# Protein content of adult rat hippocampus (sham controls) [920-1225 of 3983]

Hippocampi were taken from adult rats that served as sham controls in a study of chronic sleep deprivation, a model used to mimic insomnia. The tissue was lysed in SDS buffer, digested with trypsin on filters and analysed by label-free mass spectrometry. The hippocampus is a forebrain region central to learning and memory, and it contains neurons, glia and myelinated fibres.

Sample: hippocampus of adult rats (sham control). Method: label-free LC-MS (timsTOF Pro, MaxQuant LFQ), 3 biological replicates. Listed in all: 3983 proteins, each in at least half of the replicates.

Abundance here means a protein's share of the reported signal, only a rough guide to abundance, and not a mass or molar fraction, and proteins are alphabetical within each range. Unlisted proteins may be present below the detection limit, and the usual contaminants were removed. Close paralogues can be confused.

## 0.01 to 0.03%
symbol	name
Acadl	Long-chain specific acyl-CoA dehydrogenase, mitochondrial
Acsf2	Acyl-CoA synthetase family member 2
Actr1a_predicted	ARP1 actin-related protein 1 homolog A (Yeast) (Predicted), isoform CRA_a
Acyp2	Acylphosphatase-2
Adam22	ADAM metallopeptidase domain 22
Adk	Adenosine kinase
Adsl_predicted	Adenylosuccinate lyase
Agl	Glycogen debranching enzyme
Ahsg	Alpha-2-HS-glycoprotein
Ak5	Adenylate kinase 5
Aldh1b1	aldehyde dehydrogenase (NAD(+))
Alg2	Alpha-1,3/1,6-mannosyltransferase ALG2
Anxa7	Annexin
App	Amyloid-beta A4 protein
Arhgap1	Rho GTPase activating protein 1
Arhgap44	Rho GTPase-activating protein 44
Arhgef2	Rho guanine nucleotide exchange factor 2
Arhgef7	Rho guanine nucleotide exchange factor 7
Arpc5	Actin-related protein 2/3 complex subunit 5
Bcat1	Branched-chain-amino-acid aminotransferase
Blvra	Biliverdin reductase A
Brk1	BRICK1 subunit of SCAR/WAVE actin nucleating complex
C6	Complement component C6
Cacna2d3	Calcium voltage-gated channel auxiliary subunit alpha2delta 3
Cadm1	Cell adhesion molecule 1
Camk2d	calcium/calmodulin-dependent protein kinase
Camkk1	Calcium/calmodulin-dependent protein kinase kinase 1
Cep170b	Centrosomal protein 170B
Chchd6	Coiled-coil-helix-coiled-coil-helix domain containing 6
Chordc1	Cysteine and histidine-rich domain-containing protein 1
Ckap5	Cytoskeleton associated protein 5
Clic4	Chloride intracellular channel protein
Clu	Clusterin
Cntn2	Contactin-2
Cops2	COP9 (Constitutive photomorphogenic) homolog, subunit 2 (Arabidopsis thaliana)
Coro2b	Coronin
Crat	Carnitine O-acetyltransferase
Csde1	Cold shock domain-containing protein E1
Cstb	Cystatin B, isoform CRA_c
Ctsb	Cathepsin B
Cul3_predicted	Cullin 3 (Predicted), isoform CRA_a
Dars1	Aspartate--tRNA ligase, cytoplasmic
Ddah2	Putative hydrolase DDAH2
Dhx9	RNA helicase
Diras2	DIRAS family GTPase 2
Dmtn	Dematin actin binding protein
Dnaja1	DnaJ homolog subfamily A member 1
Dncic2	Dynein, cytoplasmic, intermediate chain 2, isoform CRA_b
Dnpep	Aspartyl aminopeptidase
Dtd1	D-aminoacyl-tRNA deacylase
Dync1li2	Dynein light intermediate chain
Eef1b2	Elongation factor 1-beta
Eef1d	Eukaryotic translation elongation factor 1 delta
Eif4b	Eukaryotic translation initiation factor 4B
Enpp6	Glycerophosphocholine cholinephosphodiesterase ENPP6
Etfdh	Electron transfer flavoprotein-ubiquinone oxidoreductase
Fabp3	Fatty acid-binding protein, heart
Fhl1	Four and a half LIM domains 1, isoform CRA_a
Fis1	Mitochondrial fission 1 protein
Flot2	Flotillin
Folh1	Folate hydrolase 1
G3bp2	G3BP stress granule assembly factor 2
Ggtl3	Glutathione hydrolase
Gna11	G protein subunit alpha 11
Gnas	GNAS complex locus
Grin2b	Glutamate receptor
Gsk3a	Glycogen synthase kinase-3 alpha
Gsr	Glutathione reductase
Gstm5	Glutathione S-transferase
Guk1	guanylate kinase
Hagh	Hydroxyacyl glutathione hydrolase
Hnrnpa0	Heterogeneous nuclear ribonucleoprotein A0
Hnrnpab	CArG-binding factor A
Hnrpdl	Heterogeneous nuclear ribonucleoprotein D-like, isoform CRA_b
Hsd17b4	Peroxisomal multifunctional enzyme type 2
Huwe1	HECT-type E3 ubiquitin transferase
Iqsec2	IQ motif and Sec7 domain ArfGEF 2
Itch	E3 ubiquitin-protein ligase
Itpr1	Inositol 1,4,5-trisphosphate receptor
Klc2	Kinesin light chain
Lgalsl	Galectin-like
Lmnb2	Lamin B2
LOC100361067	Proteasome subunit alpha type
LOC100364427	40S ribosomal protein S12
Madd	MAP kinase-activating death domain protein
Mal2	MAL2A
Maob	Amine oxidase
Me1	Malic enzyme
Mgll	Monoglyceride lipase, isoform CRA_a
Mgst3	Microsomal glutathione S-transferase 3
Mpst	3-mercaptopyruvate sulfurtransferase
Mt-nd5	NADH-ubiquinone oxidoreductase chain 5
Mt3	Metallothionein
Mug1	Murinoglobulin-1
Mybpc3	Myosin binding protein C3
Myef2	Myelin expression factor 2
Myo6	Unconventional myosin-VI
Naca_predicted	Nascent-polypeptide-associated complex alpha polypeptide (Predicted), isoform CRA_c
Nans	N-acetylneuraminic acid synthase
Ncam2	Neural cell adhesion molecule 2
Ndrg3	Protein NDRG3
Ndufb5_predicted	NADH dehydrogenase [ubiquinone] 1 beta subcomplex subunit 5, mitochondrial
Ndufs8	NADH dehydrogenase [ubiquinone] iron-sulfur protein 8, mitochondrial
Nedd8	Ubiquitin-like protein NEDD8
Niban2	Niban apoptosis regulator 2
Nptxr	Neuronal pentraxin receptor
Nudt2	Bis(5-nucleosyl)-tetraphosphatase [asymmetrical]
Ogdhl	2-oxoglutarate dehydrogenase-like, mitochondrial
Opalin	Opalin
Pals2	Membrane palmitoylated protein 6
Pcca	Propionyl-CoA carboxylase alpha chain, mitochondrial
Pcp4	Purkinje cell protein 4
Pde1a	Phosphodiesterase
Pepd	Xaa-Pro dipeptidase
Pfas	phosphoribosylformylglycinamidine synthase
Pgm3	Phosphoacetylglucosamine mutase
Pi4ka	Phosphatidylinositol 4-kinase alpha
Pkp4	Plakophilin 4
Por	NADPH--cytochrome P450 reductase
Ppa2	inorganic diphosphatase
Ppfia2	PTPRF interacting protein alpha 2
Ppme1	Protein phosphatase methylesterase 1
Ppp1r9a	Neurabin 1, isoform CRA_a
Ppp2r5e	Serine/threonine-protein phosphatase 2A 56 kDa regulatory subunit
Ppt1	Palmitoyl-protein thioesterase 1
Prdx4	Peroxiredoxin-4
Prep	Prolyl endopeptidase
Prkcsh	Glucosidase 2 subunit beta
Prss15	Lon protease homolog, mitochondrial
Psip1	PC4 and SFRS1 interacting protein 1
Psmb1	Proteasome subunit beta
Psmc1	Peptidase (Prosome, macropain) 26S subunit, ATPase 1
Psmc3	26S proteasome regulatory subunit 6A
Psmc5	26S proteasome regulatory subunit 8
Psmc6	Proteasome 26S subunit, ATPase 6
Psmd13	26S proteasome non-ATPase regulatory subunit 13
Psmd3	Proteasome (Prosome, macropain) 26S subunit, non-ATPase, 3, isoform CRA_b
Psmd4	26S proteasome non-ATPase regulatory subunit 4
Psmd6	Proteasome (Prosome, macropain) 26S subunit, non-ATPase, 6
Ptk9	Protein tyrosine kinase 9
Ptms	Parathymosin
Ptprs	protein-tyrosine-phosphatase
Rab21	Ras-related protein Rab-21
Rab35	Ras-related protein Rab-35
Rab5c	RCG32615, isoform CRA_a
Rabggta	Geranylgeranyl transferase type-2 subunit alpha
Rap1ga1	RAP1, GTPase activating protein 1, isoform CRA_a
rCG_25468	RCG25468, isoform CRA_c
rCG_30503	Elongin-C
rCG_31562	TAR DNA-binding protein 43
rCG_35885	RCG35885, isoform CRA_a
rCG_37146	Ubiquitin carboxyl-terminal hydrolase
rCG_37693	RCG37693, isoform CRA_a
rCG_38382	Valine--tRNA ligase
rCG_39872	RCG39872, isoform CRA_e
rCG_50739	RCG50739, isoform CRA_b
rCG_51928	F-actin-capping protein subunit alpha
rCG_54023	Small ribosomal subunit protein eS19
rCG_56820	Small ribosomal subunit protein uS4
rCG_61099	RCG61099, isoform CRA_b
rCG_61710	Serine/threonine-protein phosphatase
rCG_61973	Low molecular weight phosphotyrosine protein phosphatase
rCG_62645	RCG62645, isoform CRA_a
rCG_63409	Proteasome subunit beta
Rcn2	Reticulocalbin 2
Relch	RAB11 binding and LisH domain, coiled-coil and HEAT repeat containing
RGD1308048_predicted	Similar to HT014 (Predicted), isoform CRA_a
RGD1310143	Prolyl endopeptidase
Rims1	Regulating synaptic membrane exocytosis 1
Rpl11	Large ribosomal subunit protein uL5
Rpn1	Dolichyl-diphosphooligosaccharide--protein glycosyltransferase subunit 1
Rps2	Small ribosomal subunit protein uS5
RPS3A	Small ribosomal subunit protein eS1
Rps7	40S ribosomal protein S7
Samm50	Sorting and assembly machinery component 50 homolog (S. cerevisiae)
Scamp5	Secretory carrier-associated membrane protein
SCNB2	Sodium channel beta 2 subunit
Sec22b	Vesicle-trafficking protein SEC22b
Sec23a	Protein transport protein SEC23
Serbp1	Serpine1 mRNA binding protein 1, isoform CRA_c
Serpina1	RCG20666
Sh3bgrl1	SH3 domain-binding glutamic acid-rich-like protein
Sh3gl1	SH3-domain GRB2-like 1, isoform CRA_a
Shank2	SH3 and multiple ankyrin repeat domains 2
Shank3	SH3 and multiple ankyrin repeat domains 3
Sik3	non-specific serine/threonine protein kinase
Slc12a2	Solute carrier family 12 member 2
Slc32a1	Vesicular inhibitory amino acid transporter
Slc6a17	Sodium-dependent neutral amino acid transporter SLC6A17
Soga3	SOGA family member 3
Sptbn4	Spectrin beta chain
Srgap3	SLIT-ROBO Rho GTPase activating protein 3
Stx12	Syntaxin 12
Stxbp5	Syntaxin binding protein 5 (Tomosyn), isoform CRA_b
Sugt1	SGT1, suppressor of G2 allele of SKP1 (S. cerevisiae), isoform CRA_b
Syne1	Nesprin 1 short isoform
Syt2	Synaptotagmin
Tars	threonine--tRNA ligase
Timm13	Mitochondrial import inner membrane translocase subunit Tim13
Tjp1	Tight junction protein ZO-1
Tln1	Talin 1
Tollip_predicted	Toll interacting protein (Predicted), isoform CRA_a
Tomm34	Mitochondrial import receptor subunit TOM34
Tpd52	Tumor protein D52
Tprg1l	Tumor protein p63-regulated gene 1-like protein
Trim3	RING-type E3 ubiquitin transferase
Tsn	Translin
Tspan2	Tetraspanin 2, isoform CRA_a
Ubap2	Ubiquitin-associated protein 2
Ube2m_predicted	Ubiquitin-conjugating enzyme E2M (UBC12 homolog, yeast) (Predicted), isoform CRA_a
Upf1	Regulator of nonsense transcripts 1
Vat1	Synaptic vesicle membrane protein VAT-1 homolog
Vps26b	Similar to Vacuolar protein sorting 26 homolog (VPS26 protein homolog), isoform CRA_a
Vps29	Vacuolar protein sorting-associated protein 29
Wbp2	WW domain binding protein 2, isoform CRA_b
Yars1	Tyrosine--tRNA ligase, cytoplasmic

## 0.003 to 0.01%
gene_name	name
Abcb8	ATP binding cassette subfamily B member 8
Abi2	Abl-interactor 2
Ablim1	Actin-binding LIM protein 1
Ablim2	Actin binding LIM protein family, member 2
Acaa2	Acetyl-CoA acyltransferase 2
Acy1a	Aminoacylase-1A
Adam11_predicted	A disintegrin and metallopeptidase domain 11 (Predicted), isoform CRA_b
Adcy9	Adenylate cyclase 9
Adss	Adenylosuccinate synthetase isozyme 2
Afdn	Afadin
Ampd2	AMP deaminase
Ap1m1	Adaptor-related protein complex AP-1, mu subunit 1
Ap3m2	Adaptor-related protein complex 3, mu 2 subunit, isoform CRA_a
Arl3	ADP-ribosylation factor-like 3, isoform CRA_b
Blmh	Bleomycin hydrolase
Brsk1	BR serine/threonine kinase 1
Btbd17	BTB domain containing 17
C2cd2l	RCG58016
Cab39	Calcium binding protein 39
Cbs	Cystathionine beta-synthase
Cdc42bpb	non-specific serine/threonine protein kinase
Cdh2	Cadherin 2
Cds2	Phosphatidate cytidylyltransferase 2
Celf2	CUGBP, Elav-like family member 2
Chl1	Cell adhesion molecule L1-like
Cnksr2	Connector enhancer of kinase suppressor of Ras 2, isoform CRA_a
Cops3	COP9 signalosome complex subunit 3
Cops6_predicted	COP9 signalosome complex subunit 6
Cryl1	Lambda-crystallin homolog
Csnk2b	Casein kinase II subunit beta
Cspg4	Chondroitin sulfate proteoglycan 4
Cyb5b	Cytochrome b5 type B
Cyria	CYFIP related Rac1 interactor A
Ddx17	RNA helicase
Dgkb	Diacylglycerol kinase
Dlgap1	Discs, large (Drosophila) homolog-associated protein 1, isoform CRA_a
Dlgap4	DLG associated protein 4
Dncl2a	Dynein light chain roadblock
Dnm3	dynamin GTPase
E0A3N4	Serpina3n-like protein
Ehd1	EH domain-containing protein 1
Eif3b	Eukaryotic translation initiation factor 3 subunit B
Elavl1	ELAV-like protein 1
Epdr1	Mammalian ependymin-related protein 1
Epm2aip1	EPM2A interacting protein 1
Erh	Enhancer of rudimentary homolog
Fkbp3	peptidylprolyl isomerase
Gdap1_predicted	Ganglioside-induced differentiation-associated-protein 1 (Predicted)
Gfod1	Glucose-fructose oxidoreductase domain containing 1
Glrx1	Glutaredoxin-1
Hdgfl3	Hepatoma-derived growth factor-related protein 3
Hnrnpul2	Heterogeneous nuclear ribonucleoprotein U-like 2
Ipo5	Importin 5
Kbtbd11	Kelch repeat and BTB domain containing 11
LOC100362298	Small ribosomal subunit protein uS13
Map2k4	Dual specificity mitogen-activated protein kinase kinase 4
Mri1	Methylthioribose-1-phosphate isomerase
Ndufv3	NADH dehydrogenase [ubiquinone] flavoprotein 3, mitochondrial
Nedd4l	HECT-type E3 ubiquitin transferase
Nit2	Nitrilase family, member 2
Pck2_predicted	phosphoenolpyruvate carboxykinase (GTP)
Phpt1_predicted	14 kDa phosphohistidine phosphatase
Plxna1	Plexin A1
Ppp1r12a	Protein phosphatase 1 regulatory subunit
Psma4	Proteasome subunit alpha type
Psmb2	Proteasome subunit beta
Psmd12	Proteasome (Prosome, macropain) 26S subunit, non-ATPase, 12
Rab1b	RAB1B, member RAS oncogene family
Rabl6	RAB, member RAS oncogene family-like 6
Rasgrf1	RAS protein-specific guanine nucleotide-releasing factor 1, isoform CRA_a
rCG_40811	Ras-related protein Rab-18
rCG_50466	Sterol carrier protein 2
rCG_54255	RCG54255, isoform CRA_a
rCG_55152	RCG55152, isoform CRA_a
Reep5	Receptor expression-enhancing protein 5
RGD1309016	Enolase-phosphatase E1
RGD1309676	Similar to RIKEN cDNA 5730469M10, isoform CRA_a
Rpl23a	Large ribosomal subunit protein uL23
Rpn2	Dolichyl-diphosphooligosaccharide--protein glycosyltransferase subunit 2
Rps20	Small ribosomal subunit protein uS10
Rsn	Restin (Reed-Steinberg cell-expressed intermediate filament-associated protein), isoform CRA_a
Sbno1	Strawberry notch homolog 1
Scg5	Neuroendocrine protein 7B2
Serpina3l	Serine protease inhibitor
Sirt5	NAD-dependent protein deacylase sirtuin-5, mitochondrial
Slc27a1	Solute carrier family 27 member 1
Slc4a10	Anion exchange protein
Slc6a11	Sodium- and chloride-dependent GABA transporter 3
Tecpr1	Tectonin beta-propeller repeat-containing protein 1
Trim28	Tripartite motif-containing 28